# Proteome of human blood plasma from a metastatic cancer study

Blood plasma was sampled as a reference alongside vesicles isolated from the same kind of material, in a study of people with metastatic solid tumours, some with newly diagnosed brain metastases, and healthy controls. Plasma was diluted, digested by the SP3 bead-based protocol and analysed by label-free mass spectrometry. Because a few liver-made and immune proteins dominate plasma, such an analysis mainly captures the most abundant circulating proteins.

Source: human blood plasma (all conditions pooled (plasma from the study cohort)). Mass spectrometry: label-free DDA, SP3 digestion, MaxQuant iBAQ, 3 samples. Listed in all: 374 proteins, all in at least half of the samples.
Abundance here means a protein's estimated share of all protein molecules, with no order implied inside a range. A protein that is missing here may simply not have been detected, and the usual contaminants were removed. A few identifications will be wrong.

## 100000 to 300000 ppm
gene	accession
ALB	P02768

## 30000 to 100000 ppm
gene_or_accession	accession
APOA1	P02647
HP	P00738
IGHG1	P0DOX5
IGLC2/IGLC3	P0DOY2
P0DOX7	P0DOX7
SERPINA1	P01009
TF	P02787

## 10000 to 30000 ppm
gene	accession
A2M	P01023
APOC1	P02654
C3	P01024
FGA	P02671
FGB	P02675
FGG	P02679
HPX	P02790
IGHA1	P01876
IGHG2	P01859
IGHM	P01871
IGKC	P01834
ORM1	P02763
TTR	P02766

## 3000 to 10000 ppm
gene	accession
A1BG	P04217
AHSG	P02765
C4B	P0C0L5
CP	P00450
GC	P02774
HBA1	P69905
HBB	P68871
IGHG3	P01860
IGHG4	P01861
IGKV2-30	P06310
IGKV3-15	P01624
IGKV3-20	P01619
IGKV4-1	P06312
SERPINA3	P01011
SERPINC1	P01008
SERPING1	P05155

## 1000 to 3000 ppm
symbol	accession
AGT	P01019
APCS	P02743
APOA4	P06727
APOB	P04114
APOD	P05090
APOE	P02649
APOH	P02749
AZGP1	P25311
C4BPA	P04003
CFB	P00751
CFH	P08603
CLU	P10909
F2	P00734
GSN	P06396
HRG	P04196
IGHV3-33	P01772
IGHV3-7	P01780
IGHV3-72	A0A0B4J1Y9
IGKV1D-39/IGKV1-39	P04432
IGKV2-24/IGKV2D-24	A0A0C4DH68
IGKV3-11/IGKV3D-11	P04433
IGLL5/IGLC1	P0DOX8
IGLV1-47	P01700
IGLV2-8	P01709
IGLV3-10	A0A075B6K4
IGLV7-43	P04211
ITIH1	P19827
ITIH2	P19823
ITIH4	Q14624
KNG1	P01042
ORM2	P19652
PLG	P00747
PON1	P27169
RBP4	P02753
SAA4	P35542
SERPIND1	P05546
SERPINF2	P08697
VTN	P04004

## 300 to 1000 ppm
gene	protein_id
ACTG1	P63261
AFM	P43652
AMBP	P02760
APOA2	P02652
APOC3	P02656
APOL1	O14791
APOM	O95445
C1QA	P02745
C1QB	P02746
C1QC	P02747
C1S	P09871
C5	P01031
C8G	P07360
C9	P02748
CD5L	O43866
FCN3	O75636
FN1	P02751
HPR	P00739
IGFALS	P35858
IGHV1-2	P23083
IGHV1-69D	A0A0B4J2H0
IGHV3-74	A0A0B4J1X5
IGHV4-34	P06331
IGHV4-4	A0A075B6R2
IGHV5-51	A0A0C4DH38
IGHV6-1	A0A0B4J1U7
IGKV1-17	P01599
IGKV1-27	A0A075B6S5
IGKV1-33/IGKV1D-33	P01594
IGKV1-5	P01602
IGKV2-28/IGKV2D-28	A0A075B6P5
IGLV1-40	P01703
IGLV1-51	P01701
IGLV2-11	P01706
IGLV3-19	P01714
IGLV3-25	P01717
IGLV3-9	A0A075B6K5
IMPDH2	P12268
JCHAIN	P01591
P0DOX2	P0DOX2
PGLYRP2	Q96PD5
PPBP	P02775
PROS1	P07225
SERPINA4	P29622
SERPINA6	P08185
SERPINF1	P36955

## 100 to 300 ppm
symbol	accession
ADIPOQ	Q15848
APOC4	P55056
C1R	P00736
C2	P06681
C4A	P0C0L4
C4BPB	P20851
C6	P13671
C7	P10643
C8A	P07357
C8B	P07358
CA4	P22748
CFHR1	Q03591
CFI	P05156
CLEC3B	P05452
CPB2	Q96IY4
CPN1	P15169
CPN2	P22792
F12	P00748
GPX3	P22352
IGHV1-18	A0A0C4DH31
IGHV1-24	A0A0C4DH33
IGHV1-46	P01743
IGHV2-26	A0A0B4J1V2
IGHV3-15	A0A0B4J1V0
IGHV3-49	A0A0A0MS15
IGHV3-9	P01782
IGHV4-28	A0A0C4DH34
IGHV4-30-2	A0A087WSY4
IGKV1-16	P04430
IGKV1-8/IGKV1-9	A0A0C4DH67
IGLV2-18	A0A075B6J9
IGLV3-21	P80748
IGLV8-61	A0A075B6I0
IGLV9-49	A0A0B4J1Y8
ITIH3	Q06033
KLKB1	P03952
LRG1	P02750
LUM	P51884
P0DOX3	P0DOX3
PF4	P02776
SERPINA7	P05543
SHBG	P04278
TAGLN2	P37802
TMSB4X	P62328

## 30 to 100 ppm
symbol	accession
ALDOA	P04075
ATRN	O75882
B2M	P61769
BTD	P43251
CCDC110	Q8TBZ0
CD14	P08571
CFL1	P23528
F13A1	P00488
F9	P00740
FCGR3A	P08637
FERMT3	Q86UX7
FETUB	Q9UGM5
GAPDH	P04406
GPLD1	P80108
H2AC14/H2AC12/H2AJ/…	Q99878
H2BC13/H2BC14/H2BC15/…	Q99880
H3C15/H3-4/H3-3A/…	Q71DI3
H4C1	P62805
HABP2	Q14520
IGHV1-69-2	A0A0G2JMI3
IGHV1-8	P0DP01
IGHV2-5	P01817
IGHV3-35	A0A0C4DH35
IGHV3-38-3	P0DTE1
IGHV3-73	A0A0B4J1V6
IGKV1-12/IGKV1D-12	A0A0C4DH73
IGKV6-21	A0A0C4DH24
IGLV3-27	P01718
IGLV4-69	A0A075B6H9
IGLV5-39	A0A0G2JS06
IGLV5-45	A0A087WSX0
IGLV6-57	P01721
LBP	P18428
LCAT	P04180
LGALS3BP	Q08380
LYZ	P61626
P0DOX6	P0DOX6
PFN1	P07737
PLEK	P08567
PLTP	P55058
PRKAR1A	P10644
PZP	P20742
RAP1B/RAP1BL	P61224
S100A9	P06702
SAA1/SAA2	P0DJI8
SELENOP	P49908
SERPINA10	Q9UK55
SERPINA5	P05154
SH3BGRL3	Q9H299
ST3GAL6	Q9Y274
TLN1	Q9Y490
TPM4	P67936
YWHAZ	P63104

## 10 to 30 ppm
gene_name	accession
BCHE	P06276
BIN2	Q9UBW5
C1RL	Q9NZP8
CA1	P00915
CETP	P11597
CFD	P00746
CFHR2	P36980
CFHR3	Q02985
CFP	P27918
CNDP1	Q96KN2
ECM1	Q16610
EEF1A1/EEF1A1P5/EEF1A2	P68104
ENO1	P06733
F13B	P05160
F5	P12259
FBLN1	P23142
FCER1G	P30273
FCN2	Q15485
FLNA	P21333
GPI	P06744
H1-2/H1-4/H1-3/…	P16403
HBD	P02042
HSPD1	P10809
IGHV1-3	A0A0C4DH29
IGHV2-70D	A0A0C4DH43
IGHV3-23	P01764
IGHV3-30-5/IGHV3-30	P0DP03
IGHV3-48	P01763
IGHV7-4-1	A0A0J9YVY3
IGKV2D-29/IGKV2-29/IGKV2D-26	A0A075B6S2
IGLV3-1	P01715
ILK	Q13418
LDHB	P07195
LPA	P08519
MAPRE1	Q15691
MASP1	P48740
MSN	P26038
MYL12A/MYL12B	P19105
PARVB	Q9HBI1
PIGR	P01833
PKM	P14618
PPIA	P62937
PRDX2	P32119
PRDX6	P30041
PRG4	Q92954
PROC	P04070
PROZ	P22891
S100A8	P05109
SRC	P12931
STOM	P27105
TFRC	P02786
THBS1	P07996
TUBA4A	P68366
VCL	P18206
WDR1	O75083

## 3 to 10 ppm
gene_name	protein_id
ARF3/ARF1	P61204
ARHGDIB	P52566
CA2	P00918
CALM3/CALM2/CALM1	P0DP25
CAP1	Q01518
CAPNS1	P04632
CAVIN2	O95810
CFHR5	Q9BXR6
CLIC1	O00299
COLEC11	Q9BWP8
COPS5	Q92905
COTL1	Q14019
DAPP1	Q9UN19
DNM1	Q05193
EHD3	Q9NZN3
EIF5A/EIF5A2	P63241
F10	P00742
F11	P03951
GGH	Q92820
GGT1/GGT2P/GGT3P	P19440
GP1BA	P07359
HGFAC	Q04756
HLA-A	P04439
HSPA1B/HSPA1A	P0DMV9
HSPA8	P11142
ICAM2	P13598
IGHV3-21	A0A0B4J1V1
IGHV3-53/IGHV3-66	P01767
IL1RAP	Q9NPH3
ITGB3	P05106
LCP1	P13796
LDHA	P00338
LHFPL2	Q6ZUX7
LIMS1	P48059
MASP2	O00187
MST1/MST1L	P26927
MYH9	P35579
NME2/NME2P1	P22392
NPEPPS	P55786
PCYOX1	Q9UHG3
PDLIM1	O00151
PGK1	P00558
PI16	Q6UXB8
PNP	P00491
PRDX5	P30044
QSOX1	O00391
RAP2B	P61225
S100A4	P26447
SNCA	P37840
SRGN	P10124
STAT3	P40763
STXBP3	O00186
SYTL4	Q96C24
TGFBI	Q15582
TPI1	P60174
TUBB	P07437
TUBB1	Q9H4B7
TXN	P10599
UBA52/RPS27A/UBB/…	P62987
YWHAE	P62258
YWHAG	P61981
ZYX	Q15942

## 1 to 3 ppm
gene	protein_id
BLVRA	P53004
CAPN1	P07384
CORO1A	P31146
CORO1C	Q9ULV4
CTTN	Q14247
DBH	P09172
EFEMP1	Q12805
F11R	Q9Y624
FCGBP	Q9Y6R7
GSTO1	P78417
HLA-B	P01889
ITGA2B	P08514
ITGB1	P05556
LGALSL	Q3ZCW2
MAPK14	Q16539
NAP1L1	P55209
PECAM1	P16284
RSU1	Q15404
SAR1A	Q9NR31
SPARC	P09486
TARS1	P26639
TUBA1C	Q9BQE3
TYMP	P19971
VCP	P55072

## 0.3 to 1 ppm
symbol	accession
CAT	P04040
CD36	P16671
CDK16/CDK5/CDK1/…	Q00536
DIAPH1	O60610
HSP90AA1	P07900
MMRN1	Q13201
NCKAP1	Q9Y2A7
PTPRJ	Q12913
SARS1	P49591
TALDO1	P37837
UBA1	P22314
VWF	P04275

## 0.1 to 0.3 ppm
gene	protein_id
RASA3	Q14644
UNC45A	Q9H3U1
VARS1	P26640

Albumin ranks first, followed by haptoglobin, apolipoprotein A-I, immunoglobulins, alpha-1-antitrypsin and transferrin, the classical high-abundance plasma proteins. Immunoglobulins, lipoproteins, complement components, protease inhibitors and coagulation factors fill most of the upper list, while intracellular enzymes such as aldolase A and thioredoxin appear only far down. Haemoglobin chains are detected, as is common when some red cells lyse during collection.